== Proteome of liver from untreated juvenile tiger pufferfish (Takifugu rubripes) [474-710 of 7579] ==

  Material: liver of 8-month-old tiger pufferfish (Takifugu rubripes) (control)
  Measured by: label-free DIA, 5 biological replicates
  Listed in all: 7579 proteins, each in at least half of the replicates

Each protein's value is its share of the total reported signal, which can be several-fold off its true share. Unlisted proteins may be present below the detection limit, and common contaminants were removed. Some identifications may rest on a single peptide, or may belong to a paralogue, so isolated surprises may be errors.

Synaptotagmin binding, cytoplasmic RNA interacting protein (syncrip) [A0A3B5K4X5]: 350 ppm; Hypoxia up-regulated protein 1 (hyou1) [A0A674MAU5]: 350 ppm; Lectin, mannose-binding, 1 (H2U3A8): 340 ppm; ADP-ribosylation factor (LOC101077609) [A0A674PER6]: 340 ppm; Enoyl-CoA hydratase, mitochondrial (A0A674M8W4): 340 ppm; Vacuolar protein sorting-associated protein 35 (LOC101078809) [A0A674NWK8]: 340 ppm; Fumarate hydratase, mitochondrial (FH) [H2SFA5]: 340 ppm; Microsomal triglyceride transfer protein (mttp) [H2UES4]: 340 ppm; Tetratricopeptide repeat protein 38 (ttc38) [A0A3B5KGM0]: 340 ppm; Macrophage migration inhibitory factor (mif) [Q5I4D1]: 340 ppm; Lysosome membrane protein 2-like (LOC101067960) [A0A3B5K0C9]: 340 ppm; Formimidoyltransferase-cyclodeaminase (ftcd) [A0A674N4M9]: 340 ppm; S-formylglutathione hydrolase (esd) [A0A674NX55]: 340 ppm; Argininosuccinate synthase (ASS1) [A0A3B5K2I3]: 330 ppm; Eukaryotic translation initiation factor 2 subunit 1 (eif2s1) [H2V9Z7]: 330 ppm; Low molecular weight phosphotyrosine protein phosphatase (ACP1) [A0A3B5KLN7]: 330 ppm; NACHT domain-containing protein (A0A674MEY1): 330 ppm; Large ribosomal subunit protein eL38 (H2VA08): 330 ppm.
S-adenosylmethionine synthase (LOC101066936) [A0A674MA86]: 330 ppm; Short chain dehydrogenase/reductase family 16C member 5 (sdr16c5) [H2TMG5]: 330 ppm; Proteasome subunit alpha type (LOC101062730) [H2TBN4]: 330 ppm; cathepsin X (ctsz) [H2U9S5]: 330 ppm; AP-2 complex subunit alpha (AP2A1) [A0A674MK39]: 330 ppm; Spectrin beta chain (LOC101069768) [A0A674MJT4]: 330 ppm; Spectrin alpha, non-erythrocytic 1 (sptan1) [A0A3B5K975]: 330 ppm; Eukaryotic translation initiation factor 3 subunit A (EIF3A) [A0A674M962]: 330 ppm; Leucine rich repeat containing 59 (lrrc59) [A0A674N441]: 330 ppm; Hsc70-interacting protein-like (LOC115248451) [H2T291]: 320 ppm; Proteasome subunit alpha type (PSMA4) [H2V006]: 320 ppm; Fetuin-B-like (LOC101080022) [A0A674P9J9]: 320 ppm; CDGSH iron sulfur domain 1 (cisd1) [H2SV74]: 320 ppm; Serine hydroxymethyltransferase (LOC101067349) [A0A674MMC2]: 320 ppm; Si:ch73-265h17.1 (LOC101069488) [A0A3B5JZ70]: 320 ppm; Na(+)/H(+) exchange regulatory cofactor NHE-RF (NHERF1) [A0A674PAK1]: 320 ppm; Putative aminopeptidase W07G4.4 (LOC101076676) [H2UHT6]: 320 ppm; Citrate synthase (cs) [A0A3B5KAF8]: 320 ppm.
Cytochrome P450, family 2, subfamily AD, polypeptide 2 (H2VD02): 320 ppm; Mitochondrial 2-oxoglutarate/malate carrier protein (slc25a11) [A0A3B5KF06]: 320 ppm; Copine-3-like (CPNE8) [A0A674NFB5]: 320 ppm; serine--tRNA ligase (sars1) [H2SYX1]: 320 ppm; AHNAK nucleoprotein (ahnak) [A0A674PDN6]: 320 ppm; Alanine--glyoxylate aminotransferase 2, mitochondrial (agxt2) [A0A674MRZ8]: 310 ppm; Glutathione S-transferase (LOC101072457) [A0A3B5JVF5]: 310 ppm; Cytochrome P450 3A40-like (LOC101075886) [H2RSE3]: 310 ppm; Glycogen debranching enzyme (agl) [A0A674NRW2]: 310 ppm; Coatomer subunit alpha (copa) [A0A674MBC1]: 310 ppm; NADH-cytochrome b5 reductase (LOC101069670) [A0A3B5KFL0]: 310 ppm; Signal transducer and activator of transcription (stat1) [H2RJB0]: 310 ppm; pancreatic elastase (LOC101069212) [H2V858]: 310 ppm; long-chain-fatty-acid--CoA ligase (A0A674NDX9): 310 ppm; Myosin-11 (A0A674MH92): 310 ppm; Histone H2B (LOC115251292) [A0A3B5KLF1]: 310 ppm; N-acetylneuraminate synthase (nans) [H2US31]: 310 ppm; H1.0 linker histone (A0A3B5KFL9): 300 ppm.
Coatomer subunit beta (copb1) [A0A3B5K8W0]: 300 ppm; aldehyde dehydrogenase (NAD(+)) (aldh7a1) [H2V788]: 300 ppm; SET nuclear proto-oncogene (set) [A0A3B5K4F8]: 300 ppm; Eukaryotic peptide chain release factor subunit 1 (etf1a) [H2RQE4]: 300 ppm; Stress-induced-phosphoprotein 1 (stip1) [A0A3B5K519]: 300 ppm; Coatomer subunit beta' (copb2) [A0A674PMY3]: 300 ppm; Nipsnap homolog 3A (C. elegans) (LOC115248442) [A0A674NAT5]: 300 ppm; Complement factor B-like (LOC101069540) [A0A674MT68]: 300 ppm; Glycerol-3-phosphate dehydrogenase (LOC101066425) [A0A674NVR0]: 300 ppm; Eukaryotic translation initiation factor 4B (eif4b) [A0A3B5KH53]: 300 ppm; Complement component 1 Q subcomponent-binding protein, mitochondrial (c1qbp) [A0A674PBX6]: 300 ppm; AP-2 complex subunit mu (A0A674N3T5): 300 ppm; Signal peptidase complex subunit 3 (spcs3) [A0A674NE26]: 300 ppm; phosphoribosylformylglycinamidine synthase (pfas) [H2VD87]: 300 ppm; Inter-alpha-trypsin inhibitor heavy chain 3 (A0A674NQN1): 290 ppm; Anionic trypsin-2-like (LOC105417669) [A0A674N4I4]: 290 ppm; Aldehyde dehydrogenase 8 family member A1 (aldh8a1) [H2UWM8]: 290 ppm; Legumain (lgmn) [A0A3B5KH69]: 290 ppm.
Glutaryl-CoA dehydrogenase, mitochondrial (gcdh) [A0A674NGG6]: 290 ppm; Reticulocalbin-1 (LOC101067243) [H2UJW9]: 290 ppm; Thiosulfate:glutathione sulfurtransferase-like (LOC101061273) [H2V7Q3]: 290 ppm; Si:dkey-103j14.5 (A0A674P3D9): 290 ppm; High mobility group protein B2 (LOC101065917) [H2TJ64]: 290 ppm; Heat shock protein HSP 90-alpha (A0A674MU32): 290 ppm; Haloacid dehalogenase-like hydrolase domain-containing 5 (LOC101077108) [A0A674P2J5]: 290 ppm; Erythrocyte band 7 integral membrane protein-like (LOC101075172) [A0A674MUW6]: 290 ppm; Fatty acid-binding protein, brain (LOC101063559) [A0A3B5K4R2]: 290 ppm; UDP-glucuronosyltransferase (LOC105418373) [A0A674MYD5]: 290 ppm; Calumenin (calu) [H2UJW9]: 290 ppm; Myosin-9 (LOC777991) [A0A674MFH4]: 290 ppm; MICOS complex subunit MIC60 (immt) [A0A674NHB4]: 290 ppm; Programmed cell death protein 4-like (LOC101072272) [A0A674MNP5]: 290 ppm; Heterogeneous nuclear ribonucleoprotein A/Ba (hnrnpaba) [A0A3B5KDX5]: 290 ppm; Bifunctional purine biosynthesis protein ATIC (atic) [A0A674MPH6]: 280 ppm; Nucleophosmin 1 (LOC101078706) [A0A3B5KH27]: 280 ppm; Translocon-associated protein subunit alpha (LOC101066901) [H2T6V3]: 280 ppm.
Ras-related protein Rab-1A (LOC101070538) [A0A3B5K3K1]: 280 ppm; Glutathione S-transferase zeta 1 (A0A674NYH7): 280 ppm; UMP-CMP kinase (CMPK1) [A0A674P6S5]: 280 ppm; Inter-alpha-trypsin inhibitor heavy chain H3-like (A0A674NV81): 280 ppm; Dehydrogenase/reductase SDR family member 6 (bdh2) [A0A674MLB2]: 280 ppm; Superoxide dismutase (A0A3B5K838): 280 ppm; 26S proteasome regulatory subunit 6B (psmc4) [A0A3B5K9P3]: 280 ppm; ADP-ribosylation factor (LOC101068594) [A0A3B5K0S9]: 280 ppm; Serine and arginine rich splicing factor 3a (A0A3B5KCW7): 280 ppm; Dihydrolipoyllysine-residue succinyltransferase component of 2-oxoglutarate dehydrogenase complex, mitochondrial (dlst) [H2VCN3]: 280 ppm; NADH dehydrogenase [ubiquinone] iron-sulfur protein 3, mitochondrial (ndufs3) [A0A674MLL6]: 280 ppm; Lectin, mannose binding 2 (lman2) [H2RRK6]: 280 ppm; Inosine-uridine preferring nucleoside hydrolase-like (LOC101063189) [A0A3B5KIB6]: 280 ppm; DAB adaptor protein 2 (dab2) [A0A674MYI9]: 280 ppm; Coatomer subunit gamma-2 (copg2) [Q9I8E6]: 270 ppm; Peptidyl-prolyl cis-trans isomerase (LOC101066520) [H2U4H2]: 270 ppm; Proteasome 26S subunit, ATPase 1 (psmc1) [A0A674PJT6]: 270 ppm; Flotillin (flot1) [A0A674MPW0]: 270 ppm.
Mimecan (LOC101080150) [A0A674MXC6]: 270 ppm; RAB15, member RAS oncogene family (rab15) [A0A674MUW7]: 270 ppm; Thioredoxin (A0A674MPZ7): 270 ppm; Plastin-3 (lcp1) [A0A674MHH4]: 270 ppm; Histidine ammonia-lyase (hal) [H2V2G0]: 270 ppm; Tyrosine 3-monooxygenase/tryptophan 5-monooxygenase activation protein zeta (ywhaz) [A0A674ME24]: 270 ppm; Eukaryotic translation initiation factor 3 subunit F (EIF3F) [A0A674NMG5]: 270 ppm; phosphoethanolamine N-methyltransferase (LOC101075688) [A0A674MFC0]: 270 ppm; Cytochrome P450 2J6-like (LOC115247270) [A0A3B5K4K3]: 270 ppm; Cysteine--tRNA ligase, cytoplasmic (A0A674NBK6): 270 ppm; Carnitine palmitoyltransferase 2 (cpt2) [H2V041]: 270 ppm; Sulfide quinone oxidoreductase (LOC101067169) [A0A3B5K2R6]: 270 ppm; Cystatin-B (LOC101067698) [A0A3B5KBW6]: 270 ppm; Kynurenine--oxoglutarate transaminase 3 (LOC101066451) [A0A674MED8]: 260 ppm; Calreticulin (calr) [A0A3B5KKI4]: 260 ppm; Serine and arginine rich splicing factor 5 (srsf5) [A0A674MP78]: 260 ppm; Phosphoacetylglucosamine mutase (pgm3) [H2ULH9]: 260 ppm; Glutathione S-transferase (GSTM4) [H2RV41]: 260 ppm.
UDP-glucuronosyltransferase (ugt1a1) [H2T5F6]: 260 ppm; Collagen, type VI, alpha 4a (COL6A6) [A0A674NBE2]: 260 ppm; Propionyl-CoA carboxylase alpha chain, mitochondrial (LOC101079428) [A0A3B5KFG6]: 260 ppm; Nuclear casein kinase and cyclin dependent kinase substrate 1 (nucks1) [A0A3B5KGG9]: 260 ppm; Glucosidase II alpha subunit (GANAB) [A0A674MBP5]: 260 ppm; Transforming growth factor-beta-induced protein ig-h3 (tgfbi) [A0A674NSN7]: 260 ppm; Polyadenylate-binding protein (PABP) [Q8QGJ7]: 260 ppm; Sulfurtransferase (TST) [H2RUJ8]: 260 ppm; Pyrroline-5-carboxylate reductase (LOC101073537) [A0A674N0M3]: 260 ppm; Tubulin alpha chain (LOC101063283) [A0A3B5K2F1]: 260 ppm; Very long-chain specific acyl-CoA dehydrogenase, mitochondrial (acadvl) [A0A674NNT4]: 260 ppm; C-type lectin domain-containing protein (A0A674NT82): 260 ppm; Splicing factor, arginine/serine-rich 1 (LOC101066595) [H2S8C5]: 260 ppm; Galectin 3 binding protein, tandem duplicate 2 (lgals3bp) [A0A674P6C6]: 260 ppm; Myosin regulatory light chain 2, smooth muscle minor isoform (LOC101079067) [A0A3B5K7B5]: 260 ppm; Activated leukocyte cell adhesion molecule (alcam) [A0A674N883]: 260 ppm; Thioredoxin domain-containing protein 17 (txndc17) [A0A674NIV6]: 260 ppm; Serine hydroxymethyltransferase (shmt1) [A0A674MIK3]: 260 ppm.
Endonuclease domain-containing 1 protein-like (LOC101078254) [A0A3B5KCP7]: 250 ppm; Tumor protein, translationally-controlled 1 (tpt1) [H2VA86]: 250 ppm; Coatomer subunit delta (arcn1) [H2TNI1]: 250 ppm; Obg-like ATPase 1 (OLA1) [A0A674MHX7]: 250 ppm; Thymus-specific serine protease-like (LOC101077186) [H2TSI5]: 250 ppm; Transmembrane emp24 domain-containing protein 10 (tmed10) [Q90515]: 250 ppm; Ras-related protein Rab-10 (rab10) [A0A674PCK6]: 250 ppm; Sushi domain-containing protein (A0A674MB41): 250 ppm; Cytochrome b-c1 complex subunit Rieske, mitochondrial (LOC101061875) [H2UVC4]: 250 ppm; Cytochrome c1, heme protein, mitochondrial-like (LOC115246883) [A0A674MIJ4]: 250 ppm; Flavin-containing monooxygenase (LOC101075967) [A0A674MJJ6]: 250 ppm; Activated RNA polymerase II transcriptional coactivator p15 (sub1) [A0A674MYM9]: 250 ppm; Cytochrome P450 family 8 subfamily B member 1 (CYP8B1) [A0A3B5KKL2]: 250 ppm; Tyrosine--tRNA ligase (yars1) [A0A674NR43]: 250 ppm; NADPH--cytochrome P450 reductase (LOC101077941) [A0A6D2YCB3]: 250 ppm; Mitochondrial carrier homolog 2 (LOC115252113) [A0A674MEC8]: 250 ppm; Eukaryotic translation initiation factor 3 subunit D (eif3d) [A0A3B5KBB4]: 250 ppm; ATP synthase subunit (atp5mg) [A0A674MIK6]: 250 ppm.
Major vault protein (mvp) [A0A674MS75]: 250 ppm; 26S proteasome regulatory subunit 8 (LOC101062380) [A0A674NGK4]: 250 ppm; Aminopeptidase like 1 (npepl1) [A0A674NA39]: 240 ppm; Small nuclear ribonucleoprotein Sm D1 (snrpd1) [H2TD27]: 240 ppm; Glucose-6-phosphate isomerase (LOC101070622) [H2S2N6]: 240 ppm; Tropomyosin alpha-4 chain (TPM4-1) [A0A674N0N3]: 240 ppm; Solute carrier family 37 member 4 (slc37a4) [A0A3B5KHP9]: 240 ppm; Annexin (A0A3B5K721): 240 ppm; Histidine--tRNA ligase, cytoplasmic (hars1) [P70076]: 240 ppm; Voltage-dependent anion-selective channel protein 2 (VDAC2) [A0A3B5KCV8]: 240 ppm; Annexin (LOC101063934) [A0A674MKC8]: 240 ppm; Peroxisomal bifunctional enzyme (ehhadh) [A0A3B5K103]: 240 ppm; Guanidinoacetate N-methyltransferase (gamt) [A0A3B5K6S0]: 240 ppm; Actin-related protein 2/3 complex subunit 4 (LOC101066900) [H2TRA8]: 240 ppm; Epoxide hydrolase 2 (ephx2) [A0A674MLC0]: 240 ppm; Erlin-1 (LOC101067994) [A0A674MAT3]: 240 ppm; Ig-like domain-containing protein (LOC101061619) [A0A674MW60]: 240 ppm; F-actin-capping protein subunit alpha (capza2) [A0A3B5KBP5]: 240 ppm.
UDP-glucuronosyltransferase (LOC101076061) [H2S0I0]: 240 ppm; Prothrombin (F2) [H2SPL5]: 240 ppm; LIM and SH3 domain protein 1 (LOC101077399) [A0A3B5JYR7]: 240 ppm; 60S ribosomal protein L5 (RPL5) [H2RM82]: 240 ppm; Reactive intermediate imine deaminase A homolog (rida) [H2TRV4]: 240 ppm; Enoyl CoA hydratase domain containing 2 (echdc2) [H2VDC7]: 240 ppm; Glutamyl-prolyl-tRNA synthetase 1 (eprs1) [H2SX03]: 230 ppm; NADH dehydrogenase [ubiquinone] 1 alpha subcomplex subunit 13 (ndufa13) [A0A674MA45]: 230 ppm; Zinc binding alcohol dehydrogenase domain containing 2 (PTGR3) [A0A674PKA0]: 230 ppm; Cystathionine beta-synthase (CBS) [H2UDP7]: 230 ppm; Enoyl-CoA delta isomerase 2 (A0A674MZX8): 230 ppm; Eukaryotic translation initiation factor 6 (EIF6) [A0A3B5KBU9]: 230 ppm; G protein subunit beta 4 (LOC101062348) [A0A3B5K8V4]: 230 ppm; small monomeric GTPase (RAB5C) [A0A3B5JY13]: 230 ppm; Eukaryotic translation initiation factor 3 subunit C (LOC101078446) [A0A674MAY2]: 230 ppm; Biglycan (bgn) [H2THK2]: 230 ppm; Mammalian ependymin-related protein 1 (epdr1) [A0A674P614]: 230 ppm; NACHT domain-containing protein (A0A674N4S9): 230 ppm.
Zgc:64106 (zgc:64106) [H2UR10]: 230 ppm; Arp2/3 complex 34 kDa subunit (arpc2) [A0A674NJX5]: 230 ppm; Calcium-transporting ATPase (LOC101069346) [A0A674MAV8]: 230 ppm; AP-2 complex subunit alpha (AP2A2) [H2RUX2]: 230 ppm; 26S proteasome non-ATPase regulatory subunit 2 (psmd2) [A0A3B5KEP9]: 230 ppm; Aminopeptidase (erap2) [A0A6D2X5E6]: 230 ppm; Eukaryotic translation initiation factor 3 subunit H (eif3h) [A0A674NM63]: 230 ppm; Translocon-associated protein subunit gamma (ssr3) [A0A674P9Q8]: 230 ppm; TATA-box binding protein associated factor 6 like (taf6l) [H2U5H0]: 230 ppm; 2-oxoglutarate dehydrogenase complex component E1 (OGDH) [A0A674MP66]: 230 ppm; TAP binding protein (tapasin), tandem duplicate 2 (A0A3B5K9G5): 230 ppm; WD repeat domain 1 (WDR1) [A0A674P2F1]: 220 ppm; NADH-ubiquinone oxidoreductase 75 kDa subunit, mitochondrial (LOC101065656) [A0A3B5KKP5]: 220 ppm; Actin-related protein 3 (actr3) [O73723]: 220 ppm; Isovaleryl-CoA dehydrogenase, mitochondrial (ivd) [A0A674MG68]: 220 ppm; GTP:AMP phosphotransferase AK3, mitochondrial (ak4) [A0A3B5KCE2]: 220 ppm; Aspartyl aminopeptidase (dnpep) [A0A674MNV8]: 220 ppm; Uridylate-specific endoribonuclease (LOC101067060) [H2TP70]: 220 ppm.
Guanine nucleotide-binding protein G(i) subunit alpha-2 (A0A3B5JZV9): 220 ppm; Arginine--tRNA ligase, cytoplasmic (rars1) [A0A674NAD3]: 220 ppm; Plasminogen (plg) [A0A3B5KQJ6]: 220 ppm; Heterogeneous nuclear ribonucleoprotein A1 (LOC101077619) [A0A3B5KFZ7]: 220 ppm; Thyroid hormone receptor associated protein 3b (thrap3b) [H2TMV3]: 220 ppm; Acyl-CoA dehydrogenase family member 9 (acad9) [A0A674MWU2]: 220 ppm; Carbonic anhydrase (LOC101075460) [H2TXA1]: 220 ppm; Medium-chain specific acyl-CoA dehydrogenase, mitochondrial (acadm) [H2SYQ0]: 220 ppm; Amine oxidase (LOC101069735) [H2T7H3]: 220 ppm; NAD(P) dependent steroid dehydrogenase-like (nsdhl) [H2TFD0]: 220 ppm; Annexin (A0A674MD16): 220 ppm; Coronin (CORO1C) [A0A674N081]: 220 ppm; NADH-cytochrome b5 reductase (A0A3B5KFL0): 220 ppm; Cytochrome c oxidase subunit 6C (LOC115246437) [H2RQY7]: 220 ppm; Aspartyl/asparaginyl beta-hydroxylase-like (LOC101061760) [A0A674MK71]: 220 ppm; Myosin-11-like (LOC105418703) [A0A674MT37]: 220 ppm; Actin-related protein 2 (ACTR2) [A0A674N362]: 220 ppm; Sepiapterin reductase (LOC101065970) [H2U8L8]: 220 ppm.
T-complex protein 1 subunit epsilon (cct5) [A0A674MKC6]: 220 ppm; Bile salt export pump-like (ABCB11) [H2TR67]: 220 ppm; thioredoxin-disulfide reductase (LOC101068545) [A0A674P5Y4]: 220 ppm.